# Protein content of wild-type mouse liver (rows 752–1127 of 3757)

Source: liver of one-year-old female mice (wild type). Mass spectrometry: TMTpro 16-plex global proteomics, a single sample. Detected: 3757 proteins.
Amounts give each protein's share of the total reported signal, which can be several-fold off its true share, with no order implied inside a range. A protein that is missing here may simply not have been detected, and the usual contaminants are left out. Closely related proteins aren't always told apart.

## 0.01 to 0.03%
* Aacs [Q9D2R0]
* Abcb7 [Q61102]
* Acad8 [Q9D7B6]
* Acbd5 [Q5XG73]
* Acin1 [Q9JIX8]
* Acnat1 [A2AKK5]
* Acot3 [Q9QYR7]
* Acp1 [Q9D358]
* Acsm3 [Q3UNX5]
* Actr1a [P61164]
* Actr2 [P61161]
* Acy1 [Q99JW2]
* Adhfe1 [Q8R0N6]
* Adrm1 [Q9JKV1]
* Adss2 [P46664]
* Afdn [Q9QZQ1]
* Afg3l2 [Q8JZQ2]
* Afm [O89020]
* Agmat [A2AS89]
* Agxt2 [Q3UEG6]
* Anxa11 [P97384]
* Ap1g1 [P22892]
* Ap3d1 [O54774]
* Apoa2 [P09813]
* Apoh [Q01339]
* Arcn1 [Q5XJY5]
* Arfgap2 [Q99K28]
* Arpc3 [Q9JM76]
* Arpc4 [P59999]
* Arpc5 [Q9CPW4]
* Asah1 [Q9WV54]
* Aspdh [Q9DCQ2]
* Atox1 [O08997]
* Atp11c [Q9QZW0]
* Atp5f1e [P56382]
* Atp5me [Q06185]
* Auh [Q9JLZ3]
* Baat [Q91X34]
* Bag3 [Q9JLV1]
* Bckdhb [Q6P3A8]
* Bgn [P28653]
* Blmh [Q8R016]
* Bpgm [P15327]
* Btf3 [Q64152]
* Bzw1 [Q9CQC6]
* C4b [P01029]
* Cacna2d1 [O08532]
* Calu [O35887]
* Capn1 [O35350]
* Caprin1 [Q60865]
* Capza2 [P47754]
* Casp3 [P70677]
* Cast [P51125]
* Cdc37 [Q61081]
* Cdh2 [P15116]
* Cenpv [Q9CXS4]
* Cfh [P06909]
* Cfl2 [P45591]
* Cgn [P59242]
* Cisd3 [B1AR13]
* Ckap5 [A2AGT5]
* Clic1 [Q9Z1Q5]
* Clu [Q06890]
* Cluh [Q5SW19]
* Cmas [Q99KK2]
* Cnn3 [Q9DAW9]
* Col12a1 [Q60847]
* Col6a2 [Q02788]
* Cops2 [P61202]
* Cops4 [O88544]
* Coq9 [Q8K1Z0]
* Coro1b [Q9WUM3]
* Coro1c [Q9WUM4]
* Cox6b1 [P56391]
* Cox6c [Q9CPQ1]
* Cox7c [P17665]
* Creg1 [O88668]
* Csde1 [Q91W50]
* Ctsh [P49935]
* Cttn [Q60598]
* Cul4a [Q3TCH7]
* Cyfip2 [Q5SQX6]
* Cyp2a12 [P56593]
* Cyp2b10 [P12791]
* Cyp3a13 [Q64464]
* Cyp4f14 [Q9EP75]
* Dcn [P28654]
* Dcps [Q9DAR7]
* Ddi2 [A2ADY9]
* Ddx17 [Q501J6]
* Dera [Q91YP3]
* Dglucy [Q8BH86]
* Dhfr [P00375]
* Dhx15 [O35286]
* Dhx9 [O70133]
* Dmd [P11531]
* Dnaja3 [Q99M87]
* Dnm2 [P39054]
* Dnpep [Q9Z2W0]
* Dync1li1 [Q8R1Q8]
* Eef1b [O70251]
* Eftud2 [O08810]
* Ehd3 [Q9QXY6]
* Eif1ax [Q8BMJ3]
* Eif2s3x [Q9Z0N1]
* Eif3b [Q8JZQ9]
* Eif3c [Q8R1B4]
* Eif3d [O70194]
* Eif3g [Q9Z1D1]
* Eif3i [Q9QZD9]
* Eif3j2 [Q66JS6]
* Eif3l [Q8QZY1]
* Eif4a2 [P10630]
* Eif5 [P59325]
* Eif6 [O55135]
* Elob [P62869]
* Enpep [P16406]
* Epb41 [P48193]
* Epb41l2 [O70318]
* Eppk1 [Q8R0W0]
* Eps15l1 [Q60902]
* Erap1 [Q9EQH2]
* Erlin2 [Q8BFZ9]
* Esyt1 [Q3U7R1]
* Etf1 [Q8BWY3]
* Ewsr1 [Q61545]
* F2 [P19221]
* Fabp5 [Q05816]
* Fads2 [Q9Z0R9]
* Fahd2a [Q3TC72]
* Fdx1 [P46656]
* Fermt2 [Q8CIB5]
* Fggy [A2AJL3]
* Fkbp2 [P45878]
* Fkbp3 [Q62446]
* Flot2 [Q60634]
* Fus [P56959]
* Galk1 [Q9R0N0]
* Gamt [O35969]
* Gars1 [Q9CZD3]
* Gart [Q64737]
* Gbe1 [Q9D6Y9]
* Gcat [O88986]
* Gfm1 [Q8K0D5]
* Glyctk [Q8QZY2]
* Gmps [Q3THK7]
* Gnas [Q6R0H7]
* Gpd1l [Q3ULJ0]
* Gsr [P47791]
* Gys2 [Q8VCB3]
* H2-K1 [P01901]
* Hdgfl2 [Q3UMU9]
* Hexb [P20060]
* Hint1 [P70349]
* Hint2 [Q9D0S9]
* Hk2 [O08528]
* Hm13 [Q9D8V0]
* Hmgn5 [Q9JL35]
* Hnrnph1 [O35737]
* Hprt1 [P00493]
* Hrg [Q9ESB3]
* Hsd17b11 [Q9EQ06]
* Hsd17b12 [O70503]
* Hspa1a [Q61696]
* Hykk [Q5U5V2]
* Iah1 [Q9DB29]
* Ide [Q9JHR7]
* Ighg1 [P01869]
* Ilk [O55222]
* Ipo5 [Q8BKC5]
* Isoc1 [Q91V64]
* Itga1 [Q3V3R4]
* Itih1 [Q61702]
* Itih2 [Q61703]
* Jup [Q02257]
* Kars1 [Q99MN1]
* Klkb1 [P26262]
* Kpna3 [O35344]
* L2hgdh [Q91YP0]
* Lactb [Q9EP89]
* Lamb1 [P02469]
* Lgals1 [P16045]
* Lgals9 [O08573]
* Lgmn [O89017]
* Lrpap1 [P55302]
* Lum [P51885]
* Man2a1 [P27046]
* Manf [Q9CXI5]
* Mars1 [Q68FL6]
* Mavs [Q8VCF0]
* Mbl2 [P41317]
* Mia3 [Q8BI84]
* Mif [P34884]
* Mlec [Q6ZQI3]
* Mlycd [Q99J39]
* Mogs [Q80UM7]
* Mpp1 [P70290]
* Mprip [P97434]
* Mpst [Q99J99]
* Mri1 [Q9CQT1]
* Mrpl12 [Q9DB15]
* Mtch2 [Q791V5]
* Mtdh [Q80WJ7]
* Mthfs [Q9D110]
* Mtx1 [P47802]
* Myo18a [Q9JMH9]
* Myo1d [Q5SYD0]
* Myo6 [Q64331]
* Nap1l4 [Q78ZA7]
* Napa [Q9DB05]
* Naprt [Q8CC86]
* Nat8f2 [Q8CHQ9]
* Naxd [Q9CZ42]
* Naxe [Q8K4Z3]
* Ndufa2 [Q9CQ75]
* Ndufa5 [Q9CPP6]
* Ndufa6 [Q9CQZ5]
* Ndufa8 [Q9DCJ5]
* Ndufb10 [Q9DCS9]
* Ndufb11 [O09111]
* Ndufb5 [Q9CQH3]
* Ndufb7 [Q9CR61]
* Ndufs6 [P52503]
* Ndufs7 [Q9DC70]
* Ndufv3 [Q8BK30]
* Nedd4 [P46935]
* Nomo1 [Q6GQT9]
* Npc2 [Q9Z0J0]
* Nqo1 [Q64669]
* Nrcam [Q810U4]
* Nudc [O35685]
* Numa1 [E9Q7G0]
* Os9 [Q8K2C7]
* P03987 (Ig gamma-3 chain C region)
* Pak2 [Q8CIN4]
* Pals2 [Q9JLB0]
* Parva [Q9EPC1]
* Pcbp2 [Q61990]
* Pdlim1 [O70400]
* Pdlim5 [Q8CI51]
* Pdxk [Q8K183]
* Pfkl [P12382]
* Pgm2 [Q7TSV4]
* Pir [Q9D711]
* Pitpna [P53810]
* Pitrm1 [Q8K411]
* Plin3 [Q9DBG5]
* Plin4 [O88492]
* Pmpca [Q9DC61]
* Pon3 [Q62087]
* Ppif [Q99KR7]
* Ppp1cb [P62141]
* Ppp1r7 [Q3UM45]
* Ppp5c [Q60676]
* Prelp [Q9JK53]
* Prkaca [P05132]
* Prkar2a [P12367]
* Prpf8 [Q99PV0]
* Prps2 [Q9CS42]
* Prrc1 [Q3UPH1]
* Psmb1 [O09061]
* Psmb2 [Q9R1P3]
* Psmb3 [Q9R1P1]
* Psmb4 [P99026]
* Psmb5 [O55234]
* Psmc6 [P62334]
* Psmd12 [Q9D8W5]
* Psmd4 [O35226]
* Psme2 [P97372]
* Ptges3 [Q9R0Q7]
* Ptgr2 [Q8VDQ1]
* Ptgr3 [Q8BGC4]
* Pura [P42669]
* Qars1 [Q8BML9]
* Rab10 [P61027]
* Rab14 [Q91V41]
* Rab18 [P35293]
* Rab2a [P53994]
* Rab5a [Q9CQD1]
* Rac1 [P63001]
* Rad23b [P54728]
* Ralgapa1 [Q6GYP7]
* Raly [Q64012]
* Ran [P62827]
* Ranbp2 [Q9ERU9]
* Rbmx [Q9WV02]
* Retsat [Q64FW2]
* Rhoa [Q9QUI0]
* Rmdn3 [Q3UJU9]
* Rpl11 [Q9CXW4]
* Rpl13 [P47963]
* Rpl14 [Q9CR57]
* Rpl15 [Q9CZM2]
* Rpl17 [Q9CPR4]
* Rpl18 [P35980]
* Rpl22 [P67984]
* Rpl23 [P62830]
* Rpl27a [P14115]
* Rpl28 [P41105]
* Rpl35a [O55142]
* Rpl7 [P14148]
* Rpl7a [P12970]
* Rpl8 [P62918]
* Rplp1 [P47955]
* Rps10 [P63325]
* Rps14 [P62264]
* Rps17 [P63276]
* Rps21 [Q9CQR2]
* Rps24 [P62849]
* Rps25 [P62852]
* Rps26 [P62855]
* RTRAF [Q9CQE8]
* Ruvbl1 [P60122]
* Ruvbl2 [Q9WTM5]
* Sacm1l [Q9EP69]
* Samm50 [Q8BGH2]
* Scfd1 [Q8BRF7]
* Scly [Q9JLI6]
* Sec22b [O08547]
* Serpina6 [Q06770]
* Serpinf2 [Q61247]
* Set [Q9EQU5]
* Sf3b1 [Q99NB9]
* Sf3b3 [Q921M3]
* Sh3bgrl [Q9JJU8]
* Skp1 [Q9WTX5]
* Slc25a15 [Q9WVD5]
* Slc25a22 [Q9D6M3]
* Slc2a2 [P14246]
* Smarcc2 [Q6PDG5]
* Snrnp70 [Q62376]
* Snx2 [Q9CWK8]
* Snx5 [Q9D8U8]
* Snx6 [Q6P8X1]
* Sorbs1 [Q62417]
* Srp54 [P14576]
* Srpra [Q9DBG7]
* Srsf1 [Q6PDM2]
* Srsf3 [P84104]
* Ssr1 [Q9CY50]
* Strap [Q9Z1Z2]
* Sugct [Q7TNE1]
* Sult2a1 [P52843]
* Tdo2 [P48776]
* Tfam [P40630]
* Thnsl2 [Q80W22]
* Thrap3 [Q569Z6]
* Timm13 [P62075]
* Tinagl1 [Q99JR5]
* Tjp1 [P39447]
* Tmem205 [Q91XE8]
* Tmod3 [Q9JHJ0]
* Tnpo1 [Q8BFY9]
* Top2b [Q64511]
* Tpd52l2 [Q9CYZ2]
* Tpm4 [Q6IRU2]
* Tpmt [O55060]
* Trim28 [Q62318]
* Ttr [P07309]
* U2af2 [P26369]
* Ubap2l [Q80X50]
* Ube2l3 [P68037]
* Ube2n [P61089]
* Ube2v1 [Q9CZY3]
* Ubr4 [A2AN08]
* Uqcrh [P99028]
* Uso1 [Q9Z1Z0]
* Usp14 [Q9JMA1]
* Usp9x [P70398]
* Vapa [Q9WV55]
* Wars1 [P32921]
* Xpnpep1 [Q6P1B1]
* Xpo1 [Q6P5F9]
* Xylb [Q3TNA1]
* Ybx1 [P62960]
* Zmpste24 [Q80W54]